## Meiotic sister chromatid recombination protein 1 (MSC1) in Saccharomyces cerevisiae

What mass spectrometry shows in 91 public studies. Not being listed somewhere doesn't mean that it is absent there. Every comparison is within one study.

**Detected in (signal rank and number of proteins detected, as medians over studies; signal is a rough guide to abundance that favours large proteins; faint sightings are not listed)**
* colonies | no. 100 of 2500 (1 study)
* meiotic cells | no. 260 of 2600 (1 study)
* cultured cells | no. 590 of 3000 (70 studies, middle half 380 to 1100)
* yeast bread (Triticum aestivum with Saccharomyces cerevisiae) | no. 620 of 1400 (1 study)

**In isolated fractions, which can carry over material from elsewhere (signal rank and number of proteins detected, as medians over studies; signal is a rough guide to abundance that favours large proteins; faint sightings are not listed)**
* cultured cells, vacuoles | no. 44 of 1600 (4 studies, 36 to 110)
* cultured cells, ER membranes, Rtn1 immunoisolation | no. 63 of 1600 (1 study)
* cultured cells, carbonate-washed membranes | no. 300 of 2900 (1 study)
* cultured cells, vacuolar membrane | no. 390 of 2600 (1 study)
* cultured cells, mitochondria | no. 420 of 2800 (4 studies, 150 to 660)
* cultured cells, ER membranes, Elo3 immunoisolation | no. 400 of 2100 (1 study)
* cultured cells, insoluble fraction | no. 580 of 3200 (2 studies, 540 to 620)
* cultured cells, crude membranes | no. 810 of 3500 (1 study)

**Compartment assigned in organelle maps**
* endoplasmic reticulum | yeast cells

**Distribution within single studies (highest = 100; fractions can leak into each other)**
* fractions of cultured cells: ER membranes, Rtn1 immunoisolation 100, carbonate-washed membranes 17, crude membranes 7, whole 3
* fractions of cultured cells: 6,000 g pellet 100, 78,000 g pellet 53, 3,000 g pellet 38, 1,000 g pellet 21, down to cytosol 14

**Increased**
* stationary phase vs logarithmic phase, both in YPD medium — Saccharomyces cerevisiae cells — 4.8-fold (n=2)
* tunicamycin (4 h) vs untreated — wild-type Saccharomyces cerevisiae cells grown in SCD medium — 22-fold (n=4)
* rpn4 deletion vs wild type, both untreated — wild-type Saccharomyces cerevisiae cells grown in SCD medium — 4.5-fold (n=4)
* tunicamycin (4 h) vs untreated, in rpn4 deletion cells — wild-type Saccharomyces cerevisiae cells grown in SCD medium — 7.3-fold (n=4)
* 37 °C for 30 min vs 25 °C — Saccharomyces cerevisiae cultures (total lysate) — 2.8-fold (n=3)
* 37 °C for 30 min vs 25 °C — soluble fraction of Saccharomyces cerevisiae cultures — 7.2-fold (n=6)
* 42 °C for 30 min vs 25 °C — soluble fraction of Saccharomyces cerevisiae cultures — 4.7-fold (n=6)
* 37 °C for 30 min then recovery at 25 °C vs 25 °C — soluble fraction of Saccharomyces cerevisiae cultures — 20-fold (n=3)
* 42 °C for 30 min then recovery at 25 °C vs 25 °C — soluble fraction of Saccharomyces cerevisiae cultures — 6.3-fold (n=3)
* NatA knockout vs wild type, both grown on glycerol — BY4741 yeast cells — 2.2-fold (n=3)
* ups1Δ vs wild type — Saccharomyces cerevisiae cells grown in synthetic complete glucose medium — 2.5-fold (n=4)
* 42 °C for 60 min vs 25 °C, wild type — Saccharomyces cerevisiae cells — 29-fold (n=3)
* 37 °C for 60 min vs 25 °C, wild type — Saccharomyces cerevisiae cells — 70-fold (n=3)
* spe1 deletion vs wild type, both under 6 h nitrogen starvation — Saccharomyces cerevisiae BY4741 yeast cells — 2-fold (n=4)
* heat stress (39 C) vs unstressed — formaldehyde cross-linked total lysate (low-speed clarified) of Saccharomyces cerevisiae cells expressing Myc-tagged Tpk3 — 14-fold (n=3)
* heat stress (39 C) vs unstressed, supernatant fraction — high-speed sedimentation fractions of cross-linked lysate of Saccharomyces cerevisiae cells expressing Myc-tagged Tpk3 — 20-fold (n=3)
* 2 h glycerol at 37°C vs glucose, wild type — Saccharomyces cerevisiae BY4741 cells — 5.5-fold (n=4)
* 2 ug/ml tunicamycin (3 h) vs untreated — whole-cell homogenate of Saccharomyces cerevisiae (strain SSY122) cells grown in SCD medium — 2.2-fold (n=3)
* ethanol vs glucose as carbon source, wild type — Saccharomyces cerevisiae cells — 19-fold (n=4)
* PSD1 overexpression import stress vs no stress — whole-cell lysates of W303 yeast expressing V5-Pdr3 — 1.6-fold (n=3)
* glucose starvation in SC medium for 20 h vs exponential growth in glucose medium — haploid Saccharomyces cerevisiae cells grown in SCD medium — 1.8-fold (n=4)
* prior heat shock vs no heat shock, 1 h glucose starvation — haploid Saccharomyces cerevisiae cells grown in SCD medium — 2.3-fold (n=4)
* prior heat shock vs no heat shock, 20 h glucose starvation — haploid Saccharomyces cerevisiae cells grown in SCD medium — 1.7-fold (n=4)
* prior heat shock vs no heat shock, 1 h glucose starvation with antimycin A — haploid Saccharomyces cerevisiae cells grown in SCD medium — 2.1-fold (n=4)
* prior heat shock vs no heat shock, 20 h glucose starvation with antimycin A — haploid Saccharomyces cerevisiae cells grown in SCD medium — 2.5-fold (n=4)

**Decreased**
* whi2 deletion vs wild type — Saccharomyces cerevisiae P1 strain colonies grown 4 days on GMA medium — 1.7-fold (n=3)
* psr1 psr2 double deletion vs wild type — Saccharomyces cerevisiae P1 strain colonies grown 4 days on GMA medium — 2.1-fold (n=3)
* nitrogen limitation (C/N 30) vs carbon limitation — Saccharomyces cerevisiae chemostat cultures at dilution rate 0.2 per hour — 1.5-fold (n=2)
* two-compartment scale-down system with glucose gradients vs single well-mixed chemostat — glucose-limited chemostat cultures of Saccharomyces cerevisiae CEN.PK113-7D — 1.8-fold (n=18)
* glycerol-evolved clones vs parental strain, grown in the glycerol evolution medium — diploid wine yeast Saccharomyces cerevisiae cultures grown in the glycerol evolution medium (glycerol, phenylalanine, threonine) — 3-fold (n=3)
* Hsf1 depletion with Msn2/Msn4 deletion vs wild type, at 37 °C for 60 min — Saccharomyces cerevisiae cells — 1400-fold (n=3)
* Hsf1 depletion with Msn2/Msn4 deletion vs wild type, at 42 °C for 60 min — Saccharomyces cerevisiae cells — quantified only in WT soluble 42C (n=3)
* 42 °C for 30 min vs 25 °C, Hsf1-depleted Msn2/4-deleted cells — Saccharomyces cerevisiae anchor-away strain cells — 2.9-fold (n=3)
* Hsf1 depletion with Msn2/Msn4 deletion vs control strain, at 25 °C — Saccharomyces cerevisiae anchor-away strain cells — 24-fold (n=3); this study has 2 more such comparisons
* 2 h recovery vs YPE growth, wild type — Saccharomyces cerevisiae cells — 2.2-fold (n=3)
* PMR1 deletion vs wild type — Saccharomyces cerevisiae cells grown on synthetic minimal glucose medium for 24 h — 1.6-fold (n=3)
* pho81 deletion vs wild type, both under phosphate starvation — Saccharomyces cerevisiae W303-derived yeast cells — 1.9-fold (n=3)
* atg13 pho81 double deletion vs wild type, both under phosphate starvation — Saccharomyces cerevisiae W303-derived yeast cells — 1.8-fold (n=3)
* atg13 deletion vs wild type, both under nitrogen starvation — Saccharomyces cerevisiae W303-derived yeast cells — 1.8-fold (n=3)
* atg13 pho81 double deletion vs wild type, both under nitrogen starvation — Saccharomyces cerevisiae W303-derived yeast cells — 2.2-fold (n=3)
* glucose starvation in SC medium for 1 h vs exponential growth in glucose medium — haploid Saccharomyces cerevisiae cells grown in SCD medium — 1.7-fold (n=4)
* antimycin A vs no antimycin A, 20 h glucose starvation — haploid Saccharomyces cerevisiae cells grown in SCD medium — 3.6-fold (n=4)

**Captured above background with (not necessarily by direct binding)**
* intermembrane space APEX vs no APEX, wild type — streptavidin pull-downs of biotinylated proteins from isolated mitochondria of Saccharomyces cerevisiae — quantified only in WT IMS-APEX (n=4)

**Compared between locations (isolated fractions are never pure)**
* Elo3-isolated ER membranes vs whole cell lysate — Saccharomyces cerevisiae cells expressing Elo3 bait grown in SCD complete medium — 4.3-fold higher (n=3)
* Rtn1-isolated ER membranes vs whole cell lysate — Saccharomyces cerevisiae cells expressing Rtn1 bait grown in SCD complete medium — 2.7-fold higher (n=3)